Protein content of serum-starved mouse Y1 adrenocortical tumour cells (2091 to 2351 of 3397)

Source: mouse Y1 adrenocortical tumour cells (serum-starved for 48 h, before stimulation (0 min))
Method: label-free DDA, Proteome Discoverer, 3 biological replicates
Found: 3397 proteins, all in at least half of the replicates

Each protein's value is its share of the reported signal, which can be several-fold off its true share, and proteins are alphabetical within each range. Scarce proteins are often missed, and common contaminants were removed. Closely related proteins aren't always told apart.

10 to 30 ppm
1810009A15Rik Uncharacterized protein C11orf98 homolog
Aaas Aladin
Abcb8 Mitochondrial potassium channel ATP-binding subunit
Abcc5 ATP-binding cassette sub-family C member 5
Abhd14b Putative protein-lysine deacylase ABHD14B
Abt1 Activator of basal transcription 1
Acp2 Lysosomal acid phosphatase
Aebp1 Adipocyte enhancer-binding protein 1
Akap12 A-kinase anchor protein 12
Akap8 A-kinase anchor protein 8
Akr1b7 Aldo-keto reductase family 1 member B7
Ano10 Anoctamin-10
Ano6 Anoctamin-6
Apip Methylthioribulose-1-phosphate dehydratase
App Amyloid-beta precursor protein
Arfgap2 ADP-ribosylation factor GTPase-activating protein 2
Arglu1 Arginine and glutamate-rich protein 1
Arhgap17 Rho GTPase-activating protein 17
Arhgap18 Rho GTPase-activating protein 18
Arl2 ADP-ribosylation factor-like protein 2
Armc6 Armadillo repeat-containing protein 6
Arpc3 Actin-related protein 2/3 complex subunit 3
Atp6v0a2 V-type proton ATPase 116 kDa subunit a 2
Atpaf1 ATP synthase mitochondrial F1 complex assembly factor 1
B4galt5 Beta-1,4-galactosyltransferase 5
Blvra Biliverdin reductase A
Bri3bp BRI3-binding protein
Cars1 Cysteine--tRNA ligase, cytoplasmic
Cars2 Probable cysteine--tRNA ligase, mitochondrial
Cask Peripheral plasma membrane protein CASK
Ccdc127 Coiled-coil domain-containing protein 127
Cd2bp2 CD2 antigen cytoplasmic tail-binding protein 2
Cdv3 Protein CDV3
Cercam Inactive glycosyltransferase 25 family member 3
Cfdp1 Craniofacial development protein 1
Chchd6 MICOS complex subunit Mic25
Clcn3 H(+)/Cl(-) exchange transporter 3
Clic4 Chloride intracellular channel protein 4
Cmtr1 Cap-specific mRNA (nucleoside-2'-O-)-methyltransferase 1
Cops5 COP9 signalosome complex subunit 5
Cops7a COP9 signalosome complex subunit 7a
Cops8 COP9 signalosome complex subunit 8
Coq8b Atypical kinase COQ8B, mitochondrial
Creb1 Cyclic AMP-responsive element-binding protein 1
Crnkl1 Crooked neck-like protein 1
Ctr9 RNA polymerase-associated protein CTR9 homolog
Cul2 Cullin-2
Cul5 Cullin-5
Cwc15 Spliceosome-associated protein CWC15 homolog
Dbn1 Drebrin
Ddx19a ATP-dependent RNA helicase DDX19A
Ddx51 ATP-dependent RNA helicase DDX51
Deptor DEP domain-containing mTOR-interacting protein
Dguok Deoxyguanosine kinase, mitochondrial
Dnmt1 DNA (cytosine-5)-methyltransferase 1
Dnmt3a DNA (cytosine-5)-methyltransferase 3A
Dock7 Dedicator of cytokinesis protein 7
Dusp3 Dual specificity protein phosphatase 3
Emc10 ER membrane protein complex subunit 10
Endog Endonuclease G, mitochondrial
Enoph1 Enolase-phosphatase E1
Enpp4 Bis(5'-adenosyl)-triphosphatase enpp4
ENSEMBL:ENSBTAP00000032840 (Bos taurus) similar to apolipoprotein B, partial
Eny2 Transcription and mRNA export factor ENY2
Ergic3 Endoplasmic reticulum-Golgi intermediate compartment protein 3
Exosc3 Exosome complex component RRP40
Exosc6 Exosome complex component MTR3
Faah Fatty-acid amide hydrolase 1
Fam210a Protein FAM210A
Fbxo22 F-box only protein 22
Fkbp15 FK506-binding protein 15
Flii Protein flightless-1 homolog
Fuca1 Tissue alpha-L-fucosidase
Fxr2 RNA-binding protein FXR2
Gdpd1 Lysophospholipase D GDPD1
Gm2a Ganglioside GM2 activator
Gmfb Glia maturation factor beta
Gna11 Guanine nucleotide-binding protein subunit alpha-11
Gna13 Guanine nucleotide-binding protein subunit alpha-13
Gnaq Guanine nucleotide-binding protein G(q) subunit alpha
Golim4 Golgi integral membrane protein 4
Gpx1 Glutathione peroxidase 1
Grsf1 G-rich sequence factor 1
Grwd1 Glutamate-rich WD repeat-containing protein 1
Gsta4 Glutathione S-transferase A4
H2bc1 Histone H2B type 1-A
H2bc21 Histone H2B type 2-E
Hgs Hepatocyte growth factor-regulated tyrosine kinase substrate
Hmga1 High mobility group protein HMG-I/HMG-Y
Hs1bp3 HCLS1-binding protein 3
Hs2st1 Heparan sulfate 2-O-sulfotransferase 1
Hscb Iron-sulfur cluster co-chaperone protein HscB
Hsd3b6 3 beta-hydroxysteroid dehydrogenase/Delta 5-->4-isomerase type 6
Hypk Huntingtin-interacting protein K
Ikbip Inhibitor of nuclear factor kappa-B kinase-interacting protein
Ints1 Integrator complex subunit 1
Ints14 Integrator complex subunit 14
Ints3 Integrator complex subunit 3
Ipo9 Importin-9
Isoc1 Isochorismatase domain-containing protein 1
Itpa Inosine triphosphate pyrophosphatase
Jsrp1 Junctional sarcoplasmic reticulum protein 1
Kif2a Kinesin-like protein KIF2A
Klc2 Kinesin light chain 2
Kpna4 Importin subunit alpha-3
Kri1 Protein KRI1 homolog
Lactb Serine beta-lactamase-like protein LACTB, mitochondrial
Lactb2 Endoribonuclease LACTB2
Larp1 La-related protein 1
Ldhd Probable D-lactate dehydrogenase, mitochondrial
Lemd2 LEM domain-containing protein 2
Lhpp Phospholysine phosphohistidine inorganic pyrophosphate phosphatase
Lnpk Endoplasmic reticulum junction formation protein lunapark
Lpcat3 Lysophospholipid acyltransferase 5
Lrba Lipopolysaccharide-responsive and beige-like anchor protein
Lsm12 Protein LSM12
Lyplal1 Lysophospholipase-like protein 1
Mad1l1 Mitotic spindle assembly checkpoint protein MAD1
Marcksl1 MARCKS-related protein
Mat2b Methionine adenosyltransferase 2 subunit beta
Mbnl1 Muscleblind-like protein 1
Mcee Methylmalonyl-CoA epimerase, mitochondrial
Memo1 Protein MEMO1
Mfap1b Microfibrillar-associated protein 1B
Mfsd10 Major facilitator superfamily domain-containing protein 10
Mia2 Melanoma inhibitory activity protein 2
Miga2 Mitoguardin 2
Mri1 Methylthioribose-1-phosphate isomerase
Mrpl16 Large ribosomal subunit protein uL16m
Mrpl24 Large ribosomal subunit protein uL24m
Mrpl55 Large ribosomal subunit protein mL55
Mrpl58 Large ribosomal subunit protein mL62
Mrps15 Small ribosomal subunit protein uS15m
Mrps18b Small ribosomal subunit protein mS40
Mtif2 Translation initiation factor IF-2, mitochondrial
Mtln Mitoregulin
Mtnd5 NADH-ubiquinone oxidoreductase chain 5
Ncbp2 Nuclear cap-binding protein subunit 2
Nckap1 Nck-associated protein 1
Ndc1 Nucleoporin NDC1
Ndufv3 NADH dehydrogenase [ubiquinone] flavoprotein 3, mitochondrial
Nenf Neudesin
Ngdn Neuroguidin
Nif3l1 NIF3-like protein 1
Nmt2 Glycylpeptide N-tetradecanoyltransferase 2
Noc3l Nucleolar complex protein 3 homolog
Nr5a1 Steroidogenic factor 1
Ntmt1 N-terminal Xaa-Pro-Lys N-methyltransferase 1
Nub1 NEDD8 ultimate buster 1
Nup50 Nuclear pore complex protein Nup50
Nup58 Nucleoporin p58/p45
Nup85 Nuclear pore complex protein Nup85
Odr4 Protein odr-4 homolog
Oga Protein O-GlcNAcase
Orc3 Origin recognition complex subunit 3
Os9 Protein OS-9
Osbpl9 Oxysterol-binding protein-related protein 9
Paf1 RNA polymerase II-associated factor 1 homolog
Papss1 Bifunctional 3'-phosphoadenosine 5'-phosphosulfate synthase 1
Pcbd2 Pterin-4-alpha-carbinolamine dehydratase 2
Pcnp PEST proteolytic signal-containing nuclear protein
Pdp1 [Pyruvate dehydrogenase [acetyl-transferring]]-phosphatase 1, mitochondrial
Pef1 Peflin
Pfdn5 Prefoldin subunit 5
Pgs1 CDP-diacylglycerol--glycerol-3-phosphate 3-phosphatidyltransferase, mitochondrial
Pisd Phosphatidylserine decarboxylase proenzyme, mitochondrial
Pitpnb Phosphatidylinositol transfer protein beta isoform
Plcd1 1-phosphatidylinositol 4,5-bisphosphate phosphodiesterase delta-1
Plin3 Perilipin-3
Plrg1 Pleiotropic regulator 1
Polr2c DNA-directed RNA polymerase II subunit RPB3
Ppil1 Peptidyl-prolyl cis-trans isomerase-like 1
Prpsap2 Phosphoribosyl pyrophosphate synthase-associated protein 2
Ptpn1 Tyrosine-protein phosphatase non-receptor type 1
Ptrh1 Probable peptidyl-tRNA hydrolase
Pycr3 Pyrroline-5-carboxylate reductase 3
Rab13 Ras-related protein Rab-13
Rab5a Ras-related protein Rab-5A
Rbm10 RNA-binding protein 10
Rbpms2 RNA-binding protein with multiple splicing 2
Reep3 Receptor expression-enhancing protein 3
Rfc4 Replication factor C subunit 4
Rhot2 Mitochondrial Rho GTPase 2
Rilpl1 RILP-like protein 1
Rmnd1 Required for meiotic nuclear division protein 1 homolog
Rock2 Rho-associated protein kinase 2
Rpl22l1 Ribosomal protein eL22-like 1
Rpl37 Large ribosomal subunit protein eL37
Rrp1b Ribosomal RNA processing protein 1 homolog B
Rsu1 Ras suppressor protein 1
Rxylt1 Ribitol-5-phosphate xylosyltransferase 1
Scamp1 Secretory carrier-associated membrane protein 1
Sec23a Protein transport protein Sec23A
Sec23b Protein transport protein Sec23B
Selenof Selenoprotein F
Setd7 Histone-lysine N-methyltransferase SETD7
Sf3b6 Splicing factor 3B subunit 6
Sgta Small glutamine-rich tetratricopeptide repeat-containing protein alpha
Shtn1 Shootin-1
Skic8 Superkiller complex protein 8
Slc12a4 Solute carrier family 12 member 4
Slc25a30 Kidney mitochondrial carrier protein 1
Slc2a1 Solute carrier family 2, facilitated glucose transporter member 1
Slc30a9 Proton-coupled zinc antiporter SLC30A9, mitochondrial
Smarcb1 SWI/SNF-related matrix-associated actin-dependent regulator of chromatin subfamily B member 1
Smpd4 Sphingomyelin phosphodiesterase 4
Snx5 Sorting nexin-5
Snx9 Sorting nexin-9
Sqor Sulfide:quinone oxidoreductase, mitochondrial
Ssu72 RNA polymerase II subunit A C-terminal domain phosphatase SSU72
Stag2 Cohesin subunit SA-2
Stau1 Double-stranded RNA-binding protein Staufen homolog 1
Stim1 Stromal interaction molecule 1
Sting1 Stimulator of interferon genes protein
Strbp Spermatid perinuclear RNA-binding protein
Stub1 E3 ubiquitin-protein ligase CHIP
Stx5 Syntaxin-5
Stx7 Syntaxin-7
Stx8 Syntaxin-8
Surf1 Surfeit locus protein 1
Synm Synemin
Tax1bp1 Tax1-binding protein 1 homolog
Tfip11 Tuftelin-interacting protein 11
Thoc3 THO complex subunit 3
Thoc6 THO complex subunit 6 homolog
Thop1 Thimet oligopeptidase
Thumpd1 THUMP domain-containing protein 1
Tjp1 Tight junction protein 1
Tma7 Translation machinery-associated protein 7
Tmed5 Transmembrane emp24 domain-containing protein 5
Tmem205 Transmembrane protein 205
Tmem214 Transmembrane protein 214
Tmem30a Cell cycle control protein 50A
Tmem9 Proton-transporting V-type ATPase complex assembly regulator TMEM9
Tmsb10 Thymosin beta-10
Tollip Toll-interacting protein
Tor2a Torsin-2A
Trappc3 Trafficking protein particle complex subunit 3
Trmt10c tRNA methyltransferase 10 homolog C
Tsr1 Pre-rRNA-processing protein TSR1 homolog
Tyw1 S-adenosyl-L-methionine-dependent tRNA 4-demethylwyosine synthase TYW1
Ube2m NEDD8-conjugating enzyme Ubc12
Ube3a Ubiquitin-protein ligase E3A
Ubr4 E3 ubiquitin-protein ligase UBR4
Uhrf1 E3 ubiquitin-protein ligase UHRF1
Uqcc2 Ubiquinol-cytochrome c reductase complex assembly factor 2
Utp14a U3 small nucleolar RNA-associated protein 14 homolog A
Utp20 Small subunit processome component 20 homolog
Utp3 Something about silencing protein 10
Vamp4 Vesicle-associated membrane protein 4
Vps26a Vacuolar protein sorting-associated protein 26A
Vps45 Vacuolar protein sorting-associated protein 45
Vti1b Vesicle transport through interaction with t-SNAREs homolog 1B
Wars2 Tryptophan--tRNA ligase, mitochondrial
Wdr33 pre-mRNA 3' end processing protein WDR33
Wdr5 WD repeat-containing protein 5
Wwox WW domain-containing oxidoreductase
Zc3h14 Zinc finger CCCH domain-containing protein 14
Zc3h15 Zinc finger CCCH domain-containing protein 15
Zw10 Centromere/kinetochore protein zw10 homolog
Zyx Zyxin